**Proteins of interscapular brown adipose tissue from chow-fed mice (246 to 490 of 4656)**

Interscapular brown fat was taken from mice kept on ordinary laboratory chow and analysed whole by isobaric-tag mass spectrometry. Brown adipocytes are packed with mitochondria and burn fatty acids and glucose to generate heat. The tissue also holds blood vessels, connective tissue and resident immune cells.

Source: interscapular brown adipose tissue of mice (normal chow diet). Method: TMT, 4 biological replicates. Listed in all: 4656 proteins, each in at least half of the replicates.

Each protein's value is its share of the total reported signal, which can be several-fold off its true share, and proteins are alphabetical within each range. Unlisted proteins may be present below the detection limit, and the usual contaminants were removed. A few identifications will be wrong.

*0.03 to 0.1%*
• Alanine--tRNA ligase, cytoplasmic (Aars1)
• E9Q9C1_MOUSE Actin-binding LIM protein 1 (Ablim1)
• Acyl-CoA dehydrogenase family member 11 (Acad11)
• Acyl-coenzyme A thioesterase 11 (Acot11)
• Peroxisomal acyl-coenzyme A oxidase 1 (Acox1)
• Malonate--CoA ligase ACSF3, mitochondrial (Acsf3)
• Acyl-coenzyme A synthetase ACSM3, mitochondrial (Acsm3)
• Acetyl-coenzyme A synthetase, cytoplasmic (Acss2)
• Actin, cytoplasmic 1 (Actb)
• A1BN54_MOUSE Alpha actinin 1a (Actn1)
• Acylphosphatase-2 (Acyp2)
• Hydroxyacid-oxoacid transhydrogenase, mitochondrial (Adhfe1)
• AFG1-like ATPase (Afg1l)
• 1-acyl-sn-glycerol-3-phosphate acyltransferase beta (Agpat2)
• 1-acyl-sn-glycerol-3-phosphate acyltransferase gamma (Agpat3)
• Adenosylhomocysteinase (Ahcy)
• Activator of 90 kDa heat shock protein ATPase homolog 1 (Ahsa1)
• Apoptosis-inducing factor 1, mitochondrial (Aifm1)
• GTP:AMP phosphotransferase AK3, mitochondrial (Ak3)
• A-kinase anchor protein 12 (Akap12)
• Aldo-keto reductase family 1 member B1 (Akr1b1)
• RAC-beta serine/threonine-protein kinase (Akt2)
• Aldehyde dehydrogenase, cytosolic 1 (Aldh1a7)
• Succinate-semialdehyde dehydrogenase, mitochondrial (Aldh5a1)
• Fructose-bisphosphate aldolase C (Aldoc)
• Ankyrin-1 (Ank1)
• Annexin A2 (Anxa2)
• Amine oxidase [copper-containing] 3 (Aoc3)
• MICOS complex subunit Mic27 (Apool)
• ATPase family AAA domain-containing protein 3A (Atad3a)
• Atlastin-3 (Atl3)
• ATP synthase F(1) complex catalytic subunit beta, mitochondrial (Atp5f1b)
• ATP synthase F(1) complex subunit gamma, mitochondrial (Atp5f1c)
• ATP synthase peripheral stalk subunit b, mitochondrial (Atp5pb)
• V-type proton ATPase catalytic subunit A (Atp6v1a)
• Biglycan (Bgn)
• Calreticulin (Calr)
• Calnexin (Canx)
• Adenylyl cyclase-associated protein 1 (Cap1)
• Calpain-1 catalytic subunit (Capn1)
• Caprin-1 (Caprin1)
• Caveolae-associated protein 1 (Cavin1)
• Carbonyl reductase [NADPH] 1 (Cbr1)
• T-complex protein 1 subunit beta (Cct2)
• T-complex protein 1 subunit delta (Cct4)
• T-complex protein 1 subunit zeta (Cct6a)
• T-complex protein 1 subunit eta (Cct7)
• Cadherin-5 (Cdh5)
• MICOS complex subunit Mic19 (Chchd3)
• Choline dehydrogenase, mitochondrial (Chdh)
• CDGSH iron-sulfur domain-containing protein 1 (Cisd1)
• ATP-dependent clpX-like chaperone, mitochondrial (Clpx)
• Collagen alpha-2(I) chain (Col1a2)
• Collagen alpha-2(IV) chain (Col4a2)
• Collagen alpha-2(VI) chain (Col6a2)
• Coatomer subunit alpha (Copa)
• 2-methoxy-6-polyprenyl-1,4-benzoquinol methylase, mitochondrial (Coq5)
• Atypical kinase COQ8A, mitochondrial (Coq8a)
• Cytochrome c oxidase subunit 7C, mitochondrial (Cox7c)
• Catenin alpha-1 (Ctnna1)
• Cathepsin B (Ctsb)
• Cullin-1 (Cul1)
• NADH-cytochrome b5 reductase 3 (Cyb5r3)
• Aspartate--tRNA ligase, cytoplasmic (Dars1)
• Lipoamide acyltransferase component of branched-chain alpha-keto acid dehydrogenase complex, mitochondrial (Dbt)
• DNA damage-binding protein 1 (Ddb1)
• D-glutamate cyclase, mitochondrial (Dglucy)
• DnaJ homolog subfamily C member 7 (Dnajc7)
• E9PXU9_MOUSE Dysferlin (Dysf)
• Enoyl-CoA hydratase domain-containing protein 3, mitochondrial (Echdc3)
• Early endosome antigen 1 (Eea1)
• Elongation factor 1-gamma (Eef1g)
• EH domain-containing protein 1 (Ehd1)
• Eukaryotic translation initiation factor 4 gamma 1 (Eif4g1)
• Protein 4.1 (Epb41)
• Bifunctional glutamate/proline--tRNA ligase (Eprs1)
• Extended synaptotagmin-1 (Esyt1)
• Fatty acid-binding protein, heart (Fabp3)
• Constitutive coactivator of PPAR-gamma-like protein 1 (FAM120A)
• Phenylalanine--tRNA ligase beta subunit (Farsb)
• Ferrochelatase, mitochondrial (Fech)
• Fetuin-B (Fetub)
• Fibrinogen gamma chain (Fgg)
• Peptidyl-prolyl cis-trans isomerase FKBP4 (Fkbp4)
• Fibronectin (Fn1)
• Ferritin heavy chain (Fth1)
• Glucose-6-phosphate 1-dehydrogenase X (G6pdx)
• UDP-glucose 4-epimerase (Gale)
• Trifunctional purine biosynthetic protein adenosine-3 (Gart)
• 1,4-alpha-glucan-branching enzyme (Gbe1)
• Rab GDP dissociation inhibitor beta (Gdi2)
• Elongation factor G, mitochondrial (Gfm1)
• Glyoxalase domain-containing protein 4 (Glod4)
• Glutamate dehydrogenase 1, mitochondrial (Glud1)
• Guanine nucleotide-binding protein subunit alpha-13 (Gna13)
• Glutathione peroxidase 1 (Gpx1)
• Phospholipid hydroperoxide glutathione peroxidase GPX4 (Gpx4)
• Gelsolin (Gsn)
• Eukaryotic peptide chain release factor GTP-binding subunit ERF3A (Gspt1)
• Glycogen [starch] synthase, liver (Gys2)
• Histone H1.0 (H1-0)
• Hydroxyacyl-coenzyme A dehydrogenase, mitochondrial (Hadh)
• Hydroxyacylglutathione hydrolase, mitochondrial (Hagh)
• Histidine--tRNA ligase, mitochondrial (Hars2)
• A8DUK4_MOUSE Beta-globin (Hbbt1)
• Hepatoma-derived growth factor (Hdgf)
• 3-hydroxyisobutyrate dehydrogenase, mitochondrial (Hibadh)
• Hexokinase-1 (Hk1)
• Heterogeneous nuclear ribonucleoproteins A2/B1 (Hnrnpa2b1)
• Heterogeneous nuclear ribonucleoprotein M (Hnrnpm)
• Haptoglobin (Hp)
• Hemopexin (Hpx)
• Peroxisomal multifunctional enzyme type 2 (Hsd17b4)
• Hydroxysteroid dehydrogenase-like protein 2 (Hsdl2)
• Heat shock-related 70 kDa protein 2 (Hspa2)
• Heat shock 70 kDa protein 4L (Hspa4l)
• Endoplasmic reticulum chaperone BiP (Hspa5)
• 60 kDa heat shock protein, mitochondrial (Hspd1)
• 10 kDa heat shock protein, mitochondrial (Hspe1)
• Heat shock protein 105 kDa (Hsph1)
• Hypoxia up-regulated protein 1 (Hyou1)
• Ras GTPase-activating-like protein IQGAP1 (Iqgap1)
• Integrin alpha-1 (Itga1)
• Integrin beta-1 (Itgb1)
• Inter-alpha-trypsin inhibitor heavy chain H2 (Itih2)
• Inositol 1,4,5-trisphosphate-gated calcium channel ITPR1 (Itpr1)
• Inositol 1,4,5-trisphosphate-gated calcium channel ITPR2 (Itpr2)
• Kininogen-1 (Kng1)
• Kynurenine--oxoglutarate transaminase 3 (Kyat3)
• Laminin subunit alpha-4 (Lama4)
• Cytosol aminopeptidase (Lap3)
• LIM and SH3 domain protein 1 (Lasp1)
• Mitochondrial proton/calcium exchanger protein (Letm1)
• LETM1 domain-containing protein 1 (Letmd1)
• LIM and senescent cell antigen-like-containing domain protein 1 (Lims1)
• Prolow-density lipoprotein receptor-related protein 1 (Lrp1)
• Leucine-rich repeat-containing protein 59 (Lrrc59)
• Leukotriene A-4 hydrolase (Lta4h)
• Lumican (Lum)
• Methylcrotonoyl-CoA carboxylase subunit alpha, mitochondrial (Mccc1)
• Mitofusin-2 (Mfn2)
• Malectin (Mlec)
• Mitochondrial pyruvate carrier 2 (Mpc2)
• Small ribosomal subunit protein uS15m (Mrps15)
• Small ribosomal subunit protein mS31 (Mrps31)
• Mitochondrial carrier homolog 2 (Mtch2)
• Cytochrome c oxidase subunit 2 (Mtco2)
• Serine/threonine-protein kinase mTOR (Mtor)
• E9Q3X0_MOUSE Major vault protein (Mvp)
• Myosin-10 (Myh10)
• Unconventional myosin-XVIIIa (Myo18a)
• NADH dehydrogenase [ubiquinone] 1 alpha subcomplex subunit 10, mitochondrial (Ndufa10)
• NADH dehydrogenase [ubiquinone] 1 alpha subcomplex subunit 8 (Ndufa8)
• NADH dehydrogenase [ubiquinone] 1 beta subcomplex subunit 11, mitochondrial (Ndufb11)
• NADH dehydrogenase [ubiquinone] iron-sulfur protein 6, mitochondrial (Ndufs6)
• NADH dehydrogenase [ubiquinone] iron-sulfur protein 8, mitochondrial (Ndufs8)
• NADH dehydrogenase [ubiquinone] flavoprotein 1, mitochondrial (Ndufv1)
• Cysteine desulfurase (Nfs1)
• Nidogen-1 (Nid1)
• NAD-capped RNA hydrolase NUDT12 (Nudt12)
• Nuclear mitotic apparatus protein 1 (Numa1)
• Obg-like ATPase 1 (Ola1)
• Succinyl-CoA:3-ketoacid coenzyme A transferase 1, mitochondrial (Oxct1)
• Protein disulfide-isomerase (P4hb)
• Protein kinase C and casein kinase substrate in neurons protein 2 (Pacsin2)
• Platelet-activating factor acetylhydrolase IB subunit beta (Pafah1b1)
• PALM2-AKAP2 fusion protein (Pakap)
• Alpha-parvin (Parva)
• Propionyl-CoA carboxylase beta chain, mitochondrial (Pccb)
• Prenylcysteine oxidase 1 (Pcyox1)
• Pyruvate dehydrogenase protein X component, mitochondrial (Pdhx)
• Phosphoglycerate mutase 1 (Pgam1)
• Phosphoglycerate mutase 2 (Pgam2)
• Prohibitin 1 (Phb1)
• Prohibitin-2 (Phb2)
• Phosphatidylinositol 4-kinase alpha (Pi4ka)
• Phosphatidylinositol transfer protein alpha isoform (Pitpna)
• Plectin (Plec)
• Plasminogen (Plg)
• Mitochondrial-processing peptidase subunit beta (Pmpcb)
• Polyribonucleotide nucleotidyltransferase 1, mitochondrial (Pnpt1)
• Inorganic pyrophosphatase 2, mitochondrial (Ppa2)
• Peptidyl-prolyl cis-trans isomerase F, mitochondrial (Ppif)
• Protein phosphatase 1A (Ppm1a)
• Serine/threonine-protein phosphatase 2A 65 kDa regulatory subunit A alpha isoform (Ppp2r1a)
• Peroxiredoxin-5, mitochondrial (Prdx5)
• Proteasome subunit alpha type-1 (Psma1)
• Proteasome subunit alpha type-3 (Psma3)
• Proteasome subunit alpha type-6 (Psma6)
• Proteasome subunit alpha type-7 (Psma7)
• 26S proteasome regulatory subunit 10B (Psmc6)
• 26S proteasome non-ATPase regulatory subunit 2 (Psmd2)
• Glycogen phosphorylase, brain form (Pygb)
• Dihydropteridine reductase (Qdpr)
• Ras-related protein Rab-5C (Rab5c)
• Small ribosomal subunit protein RACK1 (Rack1)
• GTP-binding nuclear protein Ran (Ran)
• Probable arginine--tRNA ligase, mitochondrial (Rars2)
• F8VPK5_MOUSE Rho-associated protein kinase (Rock2)
• Large ribosomal subunit protein eL20 (Rpl18a)
• Large ribosomal subunit protein uL3 (Rpl3)
• Large ribosomal subunit protein eL31 (Rpl31)
• Large ribosomal subunit protein eL42 (Rpl36a)
• Small ribosomal subunit protein eS10 (Rps10)
• Small ribosomal subunit protein uS5 (Rps2)
• Small ribosomal subunit protein uS12 (Rps23)
• Small ribosomal subunit protein eS24 (Rps24)
• Small ribosomal subunit protein uS3 (Rps3)
• Small ribosomal subunit protein eS1 (Rps3a)
• RNA-splicing ligase RtcB homolog (Rtcb)
• Phosphatidylinositol-3-phosphatase SAC1 (Sacm1l)
• Sorting and assembly machinery component 50 homolog (Samm50)
• Protein transport protein Sec23A (Sec23a)
• Septin-11 (Septin11)
• Alpha-1-antitrypsin 1-2 (Serpina1b)
• Tricarboxylate transport protein, mitochondrial (Slc25a1)
• Mitochondrial thiamine pyrophosphate carrier (Slc25a19)
• Solute carrier family 25 member 3 (Slc25a3)
• STE20-like serine/threonine-protein kinase (Slk)
• Superoxide dismutase [Mn], mitochondrial (Sod2)
• Sorbin and SH3 domain-containing protein 1 (Sorbs1)
• Signal transducer and activator of transcription 1 (Stat1)
• Succinate--CoA ligase [ADP/GDP-forming] subunit alpha, mitochondrial (Suclg1)
• Protein SGT1 homolog (Sugt1)
• Synapse-associated protein 1 (Syap1)
• T-complex protein 1 subunit alpha (Tcp1)
• Protein-glutamine gamma-glutamyltransferase 2 (Tgm2)
• Mitochondrial import inner membrane translocase subunit TIM44 (Timm44)
• O35452_MOUSE Protein Tnxb (Tnxb)
• Mitochondrial import receptor subunit TOM70 (Tomm70)
• DNA topoisomerase 1 (Top1)
• Heat shock protein 75 kDa, mitochondrial (Trap1)
• Thioredoxin (Txn)
• E3 ubiquitin-protein ligase UBR4 (Ubr4)
• Cytochrome b-c1 complex subunit 7 (Uqcrb)
• Ubiquitin carboxyl-terminal hydrolase 14 (Usp14)
• Ubiquitin carboxyl-terminal hydrolase 5 (Usp5)
• Vesicle-associated membrane protein-associated protein B (Vapb)
• Non-selective voltage-gated ion channel VDAC2 (Vdac2)
• Vimentin (Vim)
• Intermembrane lipid transfer protein VPS13A (Vps13a)
• Vacuolar protein sorting-associated protein 35 (Vps35)
• von Willebrand factor A domain-containing protein 5A (Vwa5a)
• A2A7S7_MOUSE Tyrosine--tRNA ligase, cytoplasmic (Yars)
• 14-3-3 protein zeta/delta (Ywhaz)